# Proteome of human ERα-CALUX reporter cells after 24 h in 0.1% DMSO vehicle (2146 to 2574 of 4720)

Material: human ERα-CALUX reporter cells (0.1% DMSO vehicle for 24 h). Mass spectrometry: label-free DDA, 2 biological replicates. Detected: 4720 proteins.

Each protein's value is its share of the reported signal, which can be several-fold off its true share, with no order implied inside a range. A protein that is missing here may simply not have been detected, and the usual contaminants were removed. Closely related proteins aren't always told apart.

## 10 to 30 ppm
* AARSD1, Alanyl-tRNA editing protein Aarsd1
* AASDHPPT, L-aminoadipate-semialdehyde dehydrogenase-phosphopantetheinyl transferase
* ABAT, 4-aminobutyrate aminotransferase, mitochondrial
* ADAM10, Disintegrin and metalloproteinase domain-containing protein 10
* ADGRE5, Adhesion G protein-coupled receptor E5
* ADGRG1, Adhesion G-protein coupled receptor G1
* ADPGK, ADP-dependent glucokinase
* AGK, Acylglycerol kinase, mitochondrial
* AIDA, Axin interactor, dorsalization-associated protein
* AIFM2, Ferroptosis suppressor protein 1
* ALDH1L2, Mitochondrial 10-formyltetrahydrofolate dehydrogenase
* ALDH6A1, Methylmalonate-semialdehyde/malonate-semialdehyde dehydrogenase [acylating], mitochondrial
* ALDOC, Fructose-bisphosphate aldolase C
* AMIGO2, Amphoterin-induced protein 2
* ANAPC7, Anaphase-promoting complex subunit 7
* ANKLE2, Ankyrin repeat and LEM domain-containing protein 2
* APP, Amyloid-beta precursor protein
* ARFGAP2, ADP-ribosylation factor GTPase-activating protein 2
* ARID2, AT-rich interactive domain-containing protein 2
* ARL8B, ADP-ribosylation factor-like protein 8B
* ARMT1, Damage-control phosphatase ARMT1
* ARPC5L, Actin-related protein 2/3 complex subunit 5-like protein
* ARVCF, Splicing regulator ARVCF
* ASF1A, Histone chaperone ASF1A
* ATG3, Ubiquitin-like-conjugating enzyme ATG3
* ATP2B4, Plasma membrane calcium-transporting ATPase 4
* ATP6AP1, V-type proton ATPase subunit S1
* ATP6V1C1, V-type proton ATPase subunit C 1
* AUP1, Lipid droplet-regulating VLDL assembly factor AUP1
* BAG5, BAG family molecular chaperone regulator 5
* BCAM, Basal cell adhesion molecule
* BCS1L, Mitochondrial chaperone BCS1
* BICD2, Protein bicaudal D homolog 2
* BLM, RecQ-like DNA helicase BLM
* BRAT1, Integrator complex assembly factor BRAT1
* BRI3BP, BRI3-binding protein
* BROX, BRO1 domain-containing protein BROX
* BUD23, 18S rRNA (guanine-N(7))-methyltransferase
* BUD31, Protein BUD31 homolog
* C7orf25, UPF0415 protein C7orf25
* CA2, Carbonic anhydrase 2
* CADM4, Cell adhesion molecule 4
* CAMK2D, Calcium/calmodulin-dependent protein kinase type II subunit delta
* CASK, Peripheral plasma membrane protein CASK
* CBFB, Core-binding factor subunit beta
* CCDC22, Coiled-coil domain-containing protein 22
* CCDC50, Coiled-coil domain-containing protein 50
* CD109, CD109 antigen
* CDC42EP4, Cdc42 effector protein 4
* CDK2, Cyclin-dependent kinase 2
* CDK6, Cyclin-dependent kinase 6
* CDK9, Cyclin-dependent kinase 9
* CDS2, Phosphatidate cytidylyltransferase 2
* CENPF, Centromere protein F
* CETN2, Centrin-2
* CHCHD4, Mitochondrial intermembrane space import and assembly protein 40
* CHERP, Calcium homeostasis endoplasmic reticulum protein
* CHMP4A, Charged multivesicular body protein 4A
* CHMP6, Charged multivesicular body protein 6
* CHP1, Calcineurin B homologous protein 1
* CIT, Citron Rho-interacting kinase
* CLASP2, CLIP-associating protein 2
* CLIP2, CAP-Gly domain-containing linker protein 2
* COL6A1, Collagen alpha-1(VI) chain
* CPA4, Carboxypeptidase A4
* CRELD2, Protein disulfide isomerase CRELD2
* CRK, Adapter molecule crk
* CRTAP, Cartilage-associated protein
* CSK, Tyrosine-protein kinase CSK
* CTBP2, C-terminal-binding protein 2
* CTSA, Lysosomal protective protein
* CUL5, Cullin-5
* CWC22, Pre-mRNA-splicing factor CWC22 homolog
* CXADR, Coxsackievirus and adenovirus receptor
* CYB5R1, NADH-cytochrome b5 reductase 1
* CYFIP2, Cytoplasmic FMR1-interacting protein 2
* DAB2, Disabled homolog 2
* DCTN3, Dynactin subunit 3
* DDAH1, N(G),N(G)-dimethylarginine dimethylaminohydrolase 1
* DDB2, DNA damage-binding protein 2
* DERL1, Derlin-1
* DFFA, DNA fragmentation factor subunit alpha
* DHFR, Dihydrofolate reductase
* DHX16, Pre-mRNA-splicing factor ATP-dependent RNA helicase DHX16
* DHX29, ATP-dependent RNA helicase DHX29
* DHX8, ATP-dependent RNA helicase DHX8
* DIAPH1, Protein diaphanous homolog 1
* DIDO1, Death-inducer obliterator 1
* DIS3L2, DIS3-like exonuclease 2
* DLG5, Disks large homolog 5
* DNAJA3, DnaJ homolog subfamily A member 3, mitochondrial
* DNAJB2, DnaJ homolog subfamily B member 2
* DNAJC1, DnaJ homolog subfamily C member 1
* DNAJC13, DnaJ homolog subfamily C member 13
* DPM1, Dolichol-phosphate mannosyltransferase subunit 1
* DPY19L1, Protein C-mannosyl-transferase DPY19L1
* DSG2, Desmoglein-2
* DUSP3, Dual specificity protein phosphatase 3
* DYNLL1, Dynein light chain 1, cytoplasmic
* ECH1, Delta(3,5)-Delta(2,4)-dienoyl-CoA isomerase, mitochondrial
* EHBP1L1, EH domain-binding protein 1-like protein 1
* EHD2, EH domain-containing protein 2
* EHMT1, Histone-lysine N-methyltransferase EHMT1
* EIF1AD, Probable RNA-binding protein EIF1AD
* EIF1AX/EIF1AY, Eukaryotic translation initiation factor 1A, X-chromosomal
* EIF2B3, Translation initiation factor eIF2B subunit gamma
* EIF2B5, Translation initiation factor eIF2B subunit epsilon
* EIF4E2, Eukaryotic translation initiation factor 4E type 2
* ELAC2, Zinc phosphodiesterase ELAC protein 2
* ELOA, Elongin-A
* ENDOD1, Endonuclease domain-containing 1 protein
* ENY2, Transcription and mRNA export factor ENY2
* EPS15, Epidermal growth factor receptor substrate 15
* ERG28, Ergosterol biosynthetic protein 28 homolog
* ERGIC1, Endoplasmic reticulum-Golgi intermediate compartment protein 1
* ERMP1, Endoplasmic reticulum metallopeptidase 1
* ESF1, ESF1 homolog
* EXOC1, Exocyst complex component 1
* EXOC3, Exocyst complex component 3
* EXOSC9, Exosome complex component RRP45
* FAF1, FAS-associated factor 1
* FAH, Fumarylacetoacetase
* FAM162A, Protein FAM162A
* FANCI, Fanconi anemia group I protein
* FAU, Ubiquitin-like FUBI-ribosomal protein eS30 fusion protein
* FBXL18, F-box/LRR-repeat protein 18
* FHL1, Four and a half LIM domains protein 1
* FRYL, Protein furry homolog-like
* FSTL1, Follistatin-related protein 1
* FTO, Alpha-ketoglutarate-dependent dioxygenase FTO
* GALE, UDP-glucose 4-epimerase
* GALNS, N-acetylgalactosamine-6-sulfatase
* GAR1, H/ACA ribonucleoprotein complex subunit 1
* GATAD2A, Transcriptional repressor p66-alpha
* GATD3, Glutamine amidotransferase-like class 1 domain-containing protein 3, mitochondrial
* GCLM, Glutamate--cysteine ligase regulatory subunit
* GEMIN4, Gem-associated protein 4
* GFM1, Elongation factor G, mitochondrial
* GLYR1, Cytokine-like nuclear factor N-PAC
* GNA11, Guanine nucleotide-binding protein subunit alpha-11
* GNL1, Guanine nucleotide-binding protein-like 1
* GNL3, Guanine nucleotide-binding protein-like 3
* GNPNAT1, Glucosamine 6-phosphate N-acetyltransferase
* GNS, N-acetylglucosamine-6-sulfatase
* GOSR1, Golgi SNAP receptor complex member 1
* GPATCH4, G patch domain-containing protein 4
* GRIPAP1, GRIP1-associated protein 1
* GRWD1, Glutamate-rich WD repeat-containing protein 1
* GSDMD, Gasdermin-D
* GSK3B, Glycogen synthase kinase-3 beta
* GTF2F2, General transcription factor IIF subunit 2
* GTF3C1, General transcription factor 3C polypeptide 1
* GTPBP10, GTP-binding protein 10
* HEATR6, HEAT repeat-containing protein 6
* HERC4, Probable E3 ubiquitin-protein ligase HERC4
* HEXA, Beta-hexosaminidase subunit alpha
* HMGN1, Non-histone chromosomal protein HMG-14
* HMGN4, High mobility group nucleosome-binding domain-containing protein 4
* HMMR, Hyaluronan mediated motility receptor
* HOOK3, Protein Hook homolog 3
* HPRT1, Hypoxanthine-guanine phosphoribosyltransferase
* HSDL2, Hydroxysteroid dehydrogenase-like protein 2
* HYPK, Huntingtin-interacting protein K
* IDH3G, Isocitrate dehydrogenase [NAD] subunit gamma, mitochondrial
* IDI1, Isopentenyl-diphosphate Delta-isomerase 1
* IGBP1, Immunoglobulin-binding protein 1
* ILKAP, Integrin-linked kinase-associated serine/threonine phosphatase 2C
* INF2, Inverted formin-2
* INIP, SOSS complex subunit C
* IRF2BP2, Interferon regulatory factor 2-binding protein 2
* IRGQ, Immunity-related GTPase family Q protein
* ISY1, Pre-mRNA-splicing factor ISY1 homolog
* ITCH, E3 ubiquitin-protein ligase Itchy homolog
* ITSN2, Intersectin-2
* KAT7, Histone acetyltransferase KAT7
* KDM1A, Lysine-specific histone demethylase 1A
* KRI1, Protein KRI1 homolog
* KRR1, KRR1 small subunit processome component homolog
* L1RE1, LINE-1 retrotransposable element ORF1 protein
* LACTB, Serine beta-lactamase-like protein LACTB, mitochondrial
* LAMTOR3, Ragulator complex protein LAMTOR3
* LARP7, La-related protein 7
* LEMD2, LEM domain-containing protein 2
* LGMN, Legumain
* LIMCH1, LIM and calponin homology domains-containing protein 1
* LIMS1, LIM and senescent cell antigen-like-containing domain protein 1
* LLGL1, Lethal(2) giant larvae protein homolog 1
* LMO7, LIM domain only protein 7
* LNPEP, Leucyl-cystinyl aminopeptidase
* LRRC40, Leucine-rich repeat-containing protein 40
* LSG1, Large subunit GTPase 1 homolog
* LSM8, U6 snRNA-associated Sm-like protein LSm8
* LTBP1, Latent-transforming growth factor beta-binding protein 1
* LUC7L, Putative RNA-binding protein Luc7-like 1
* MAGT1, Dolichyl-diphosphooligosaccharide--protein glycosyltransferase subunit MAGT1
* MAP7D1, MAP7 domain-containing protein 1
* MAPKAPK2, MAP kinase-activated protein kinase 2
* MARCHF5, E3 ubiquitin-protein ligase MARCHF5
* MCTS1, Malignant T-cell-amplified sequence 1
* MFN2, Mitofusin-2
* MGAT2, Alpha-1,6-mannosyl-glycoprotein 2-beta-N-acetylglucosaminyltransferase
* MOCOS, Molybdenum cofactor sulfurase
* MORF4L1, Mortality factor 4-like protein 1
* MPC2, Mitochondrial pyruvate carrier 2
* MRPL13, Large ribosomal subunit protein uL13m
* MRPL16, Large ribosomal subunit protein uL16m
* MRPL18, Large ribosomal subunit protein uL18m
* MRPL22, Large ribosomal subunit protein uL22m
* MRPL58, Large ribosomal subunit protein mL62
* MRPS16, Small ribosomal subunit protein bS16m
* MRPS35, Small ribosomal subunit protein mS35
* MRPS5, Small ribosomal subunit protein uS5m
* MRPS6, Small ribosomal subunit protein bS6m
* MRPS9, Small ribosomal subunit protein uS9m
* MTA3, Metastasis-associated protein MTA3
* MXRA7, Matrix-remodeling-associated protein 7
* MYDGF, Myeloid-derived growth factor
* NAE1, NEDD8-activating enzyme E1 regulatory subunit
* NAXE, NAD(P)H-hydrate epimerase
* NCSTN, Nicastrin
* NDN, Necdin
* NDUFA12, NADH dehydrogenase [ubiquinone] 1 alpha subcomplex subunit 12
* NDUFA5, NADH dehydrogenase [ubiquinone] 1 alpha subcomplex subunit 5
* NDUFAF2, NADH dehydrogenase [ubiquinone] 1 alpha subcomplex assembly factor 2
* NDUFB10, NADH dehydrogenase [ubiquinone] 1 beta subcomplex subunit 10
* NDUFB11, NADH dehydrogenase [ubiquinone] 1 beta subcomplex subunit 11, mitochondrial
* NDUFB9, NADH dehydrogenase [ubiquinone] 1 beta subcomplex subunit 9
* NDUFC2/NDUFC2-KCTD14, NADH dehydrogenase [ubiquinone] 1 subunit C2
* NDUFS2, NADH dehydrogenase [ubiquinone] iron-sulfur protein 2, mitochondrial
* NDUFV1, NADH dehydrogenase [ubiquinone] flavoprotein 1, mitochondrial
* NEK7, Serine/threonine-protein kinase Nek7
* NELFE, Negative elongation factor E
* NEXN, Nexilin
* NFS1, Cysteine desulfurase
* NIPBL, Nipped-B-like protein
* NIPSNAP1, Protein NipSnap homolog 1
* NIPSNAP2, Protein NipSnap homolog 2
* NIPSNAP3A, Protein NipSnap homolog 3A
* NME3, Nucleoside diphosphate kinase 3
* NME7, Nucleoside diphosphate kinase homolog 7
* NOC4L, Nucleolar complex protein 4 homolog
* NOL10, Nucleolar protein 10
* NOL7, U3 small nucleolar RNA-associated protein NOL7
* NOL9, Polynucleotide 5'-hydroxyl-kinase NOL9
* NPC2, NPC intracellular cholesterol transporter 2
* NSA2, Ribosome biogenesis protein NSA2 homolog
* NTPCR, Cancer-related nucleoside-triphosphatase
* NUDCD3, NudC domain-containing protein 3
* NUDT9, ADP-ribose pyrophosphatase, mitochondrial
* NUFIP2, FMR1-interacting protein NUFIP2
* NUMBL, Numb-like protein
* NUP160, Nuclear pore complex protein Nup160
* NUTF2, Nuclear transport factor 2
* OCLN, Occludin
* OS9, Protein OS-9
* OSBPL8, Oxysterol-binding protein-related protein 8
* OXSR1, Serine/threonine-protein kinase OSR1
* PARD3, Partitioning defective 3 homolog
* PARP2, Poly [ADP-ribose] polymerase 2
* PATL1, Protein PAT1 homolog 1
* PAWR, PRKC apoptosis WT1 regulator protein
* PDGFRB, Platelet-derived growth factor receptor beta
* PDP1, [Pyruvate dehydrogenase [acetyl-transferring]]-phosphatase 1, mitochondrial
* PDPR, Pyruvate dehydrogenase phosphatase regulatory subunit, mitochondrial
* PDXDC1, Pyridoxal-dependent decarboxylase domain-containing protein 1
* PFDN4, Prefoldin subunit 4
* PFDN5, Prefoldin subunit 5
* PHF6, PHD finger protein 6
* PIK3C2A, Phosphatidylinositol 4-phosphate 3-kinase C2 domain-containing subunit alpha
* PIK3R4, Phosphoinositide 3-kinase regulatory subunit 4
* PINX1, PIN2/TERF1-interacting telomerase inhibitor 1
* PIPSL, Putative PIP5K1A and PSMD4-like protein
* PITRM1, Presequence protease, mitochondrial
* PKN2, Serine/threonine-protein kinase N2
* PLCB3, 1-phosphatidylinositol 4,5-bisphosphate phosphodiesterase beta-3
* PLCG1, 1-phosphatidylinositol 4,5-bisphosphate phosphodiesterase gamma-1
* PLEKHA5, Pleckstrin homology domain-containing family A member 5
* PLEKHG3, Pleckstrin homology domain-containing family G member 3
* PNO1, RNA-binding protein PNO1
* POLD2, DNA polymerase delta subunit 2
* PPAN, Suppressor of SWI4 1 homolog
* PPFIA1, Liprin-alpha-1
* PPIE, Peptidyl-prolyl cis-trans isomerase E
* PPIL3, Peptidyl-prolyl cis-trans isomerase-like 3
* PPP2CA/PPP2CB, Serine/threonine-protein phosphatase 2A catalytic subunit alpha isoform
* PPP2R1B, Serine/threonine-protein phosphatase 2A 65 kDa regulatory subunit A beta isoform
* PPP2R5E, Serine/threonine-protein phosphatase 2A 56 kDa regulatory subunit epsilon isoform
* PPP4C, Serine/threonine-protein phosphatase 4 catalytic subunit
* PPP4R1, Serine/threonine-protein phosphatase 4 regulatory subunit 1
* PQBP1, Polyglutamine-binding protein 1
* PRCP, Lysosomal Pro-X carboxypeptidase
* PRIM1, DNA primase small subunit
* PRKAB1, 5'-AMP-activated protein kinase subunit beta-1
* PRKAR2A, cAMP-dependent protein kinase type II-alpha regulatory subunit
* PRPS2, Ribose-phosphate pyrophosphokinase 2
* PRPSAP1, Phosphoribosyl pyrophosphate synthase-associated protein 1
* PRRC1, Protein PRRC1
* PSMB8, Proteasome subunit beta type-8
* PSMG1, Proteasome assembly chaperone 1
* PTGES2, Prostaglandin E synthase 2
* PTPA, Serine/threonine-protein phosphatase 2A activator
* PTPN23, Tyrosine-protein phosphatase non-receptor type 23
* PUS1, Pseudouridylate synthase 1 homolog
* PWP1, Periodic tryptophan protein 1 homolog
* QDPR, Dihydropteridine reductase
* RAB11A, Ras-related protein Rab-11A
* RAB11FIP5, Rab11 family-interacting protein 5
* RAB13, Ras-related protein Rab-13
* RAB21, Ras-related protein Rab-21
* RAB6B, Ras-related protein Rab-6B
* RABGGTB, Geranylgeranyl transferase type-2 subunit beta
* RALB, Ras-related protein Ral-B
* RANBP3, Ran-binding protein 3
* RAP1GDS1, Rap1 GTPase-GDP dissociation stimulator 1
* RBFOX2, RNA binding protein fox-1 homolog 2
* RBM26, RNA-binding protein 26
* RBMS1, RNA-binding motif, single-stranded-interacting protein 1
* RBX1, E3 ubiquitin-protein ligase RBX1
* RCOR1, REST corepressor 1
* RFTN1, Raftlin
* RHOT2, Mitochondrial Rho GTPase 2
* RIF1, Telomere-associated protein RIF1
* RING1, E3 ubiquitin-protein ligase RING1
* ROCK1, Rho-associated protein kinase 1
* RP9, Retinitis pigmentosa 9 protein
* RPF1, Ribosome production factor 1
* RPF2, Ribosome production factor 2 homolog
* RPL36AL/RPL36A, Ribosomal protein eL42-like
* RPRD2, Regulation of nuclear pre-mRNA domain-containing protein 2
* RPS6KA1, Ribosomal protein S6 kinase alpha-1
* RRAS, Ras-related protein R-Ras
* RSBN1L, Lysine-specific demethylase RSBN1L
* RTN1, Reticulon-1
* SAP130, Histone deacetylase complex subunit SAP130
* SAP18, Histone deacetylase complex subunit SAP18
* SCAF11, Protein SCAF11
* SCD5, Stearoyl-CoA desaturase 5
* SCYL1, N-terminal kinase-like protein
* SDC4, Syndecan-4
* SDE2, Splicing regulator SDE2
* SEL1L, Protein sel-1 homolog 1
* SEPTIN6, Septin-6
* SH3BGRL3, SH3 domain-binding glutamic acid-rich-like protein 3
* SH3GLB1, Endophilin-B1
* SH3PXD2B, SH3 and PX domain-containing protein 2B
* SIRPA, Tyrosine-protein phosphatase non-receptor type substrate 1
* SKIC3, Superkiller complex protein 3
* SLAIN2, SLAIN motif-containing protein 2
* SLC25A1, Tricarboxylate transport protein, mitochondrial
* SLC25A6, ADP/ATP translocase 3
* SLC33A1, Acetyl-coenzyme A transporter 1
* SLC35E1, Solute carrier family 35 member E1
* SMAP1, Stromal membrane-associated protein 1
* SMARCA2, SWI/SNF-related matrix-associated actin-dependent regulator of chromatin subfamily A member 2
* SMG6, Telomerase-binding protein EST1A
* SMU1, WD40 repeat-containing protein SMU1
* SNRPE, Small nuclear ribonucleoprotein E
* SNX18, Sorting nexin-18
* SNX8, Sorting nexin-8
* SPART, Spartin
* SPC25, Kinetochore protein Spc25
* SPIN1, Spindlin-1
* SRI, Sorcin
* SRPK2, SRSF protein kinase 2
* STAMBP, STAM-binding protein
* STK24, Serine/threonine-protein kinase 24
* SUFU, Suppressor of fused homolog
* SUN1, SUN domain-containing protein 1
* SUZ12, Polycomb protein SUZ12
* SV2A, Synaptic vesicle glycoprotein 2A
* SVIL, Supervillin
* SWAP70, Switch-associated protein 70
* SYNJ1, Synaptojanin-1
* TACC3, Transforming acidic coiled-coil-containing protein 3
* TBC1D15, TBC1 domain family member 15
* TCP11L1, T-complex protein 11-like protein 1
* TFAP4, Transcription factor AP-4
* TFIP11, Tuftelin-interacting protein 11
* TGIF2LX/TGIF2LY, Homeobox protein TGIF2LX
* THBS1, Thrombospondin-1
* THOP1, Thimet oligopeptidase
* THUMPD1, THUMP domain-containing protein 1
* TICAM2/TMED7, TIR domain-containing adapter molecule 2
* TIGAR, Fructose-2,6-bisphosphatase TIGAR
* TMBIM6, Bax inhibitor 1
* TMEM126A, Transmembrane protein 126A
* TMEM205, Transmembrane protein 205
* TMEM263, Transmembrane protein 263
* TMEM65, Transmembrane protein 65
* TNS3, Tensin-3
* TOE1, Target of EGR1 protein 1
* TPST2, Protein-tyrosine sulfotransferase 2
* TRIOBP, TRIO and F-actin-binding protein
* TTYH3, Protein tweety homolog 3
* TUBG1/TUBG2, Tubulin gamma-1 chain
* TUT1, Speckle targeted PIP5K1A-regulated poly(A) polymerase
* TXN2, Thioredoxin, mitochondrial
* UBE2S, Ubiquitin-conjugating enzyme E2 S
* UBE3A, Ubiquitin-protein ligase E3A
* UFSP2, Ufm1-specific protease 2
* UHRF1, E3 ubiquitin-protein ligase UHRF1
* URI1, Unconventional prefoldin RPB5 interactor 1
* USP47, Ubiquitin carboxyl-terminal hydrolase 47
* UTP11, Probable U3 small nucleolar RNA-associated protein 11
* UTP20, Small subunit processome component 20 homolog
* VCPIP1, Deubiquitinating protein VCPIP1
* VIRMA, Protein virilizer homolog
* VPS13C, Intermembrane lipid transfer protein VPS13C
* VPS29, Vacuolar protein sorting-associated protein 29
* VPS4A, Vacuolar protein sorting-associated protein 4A
* WASF2, Actin-binding protein WASF2
* WDHD1, WD repeat and HMG-box DNA-binding protein 1
* WDR3, WD repeat-containing protein 3
* WDR77, Methylosome protein WDR77
* WRAP53, Telomerase Cajal body protein 1
* XPC, DNA repair protein complementing XP-C cells
* XPOT, Exportin-T
* YAF2, YY1-associated factor 2
* YAP1, Transcriptional coactivator YAP1
* YIF1B, Protein YIF1B
* YIPF5, Protein YIPF5
* YTHDF1, YTH domain-containing family protein 1
* ZC3H13, Zinc finger CCCH domain-containing protein 13
* ZFP91, E3 ubiquitin-protein ligase ZFP91
* ZFYVE16, Zinc finger FYVE domain-containing protein 16
* ZFYVE26, Zinc finger FYVE domain-containing protein 26
* ZMYM4, Zinc finger MYM-type protein 4
* ZNF281, Zinc finger protein 281
* ZSCAN26, Zinc finger and SCAN domain-containing protein 26